HETE

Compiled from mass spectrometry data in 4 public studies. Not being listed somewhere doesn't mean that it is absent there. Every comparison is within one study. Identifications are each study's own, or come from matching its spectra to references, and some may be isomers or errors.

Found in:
* blood serum (Homo sapiens)  1 study
* blood plasma (Homo sapiens)  1 study
* lung (Mus musculus)  1 study
* blood serum (Mus musculus)  1 study

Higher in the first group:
* serum from people; early disseminated Lyme disease vs healthy controls: 3.3-fold (n=176)
* serum from people; early localized Lyme disease vs healthy controls: 2.2-fold (n=153)